== Gallus gallus C8H1orf27, Protein odr-4 homolog ==

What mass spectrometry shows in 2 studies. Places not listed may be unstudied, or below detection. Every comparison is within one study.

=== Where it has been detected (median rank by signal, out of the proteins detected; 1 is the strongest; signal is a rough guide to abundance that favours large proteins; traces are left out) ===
  chondrogenic micromass culture  no. 4000 of 5900 (1 study)

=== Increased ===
  day 15 vs day 1 of chondrogenic culture, in chondrogenic micromass cultures from chicken embryonic limb bud chondroprogenitor cells: 2.2x (n=3)
  day 6 vs day 1 of chondrogenic culture, in chondrogenic micromass cultures from chicken embryonic limb bud chondroprogenitor cells: 1.6x (n=3)

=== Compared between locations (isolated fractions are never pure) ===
  migrasomes (collagen) vs cell body, in Gallus gallus embryo cells: 1.3x higher (n=3)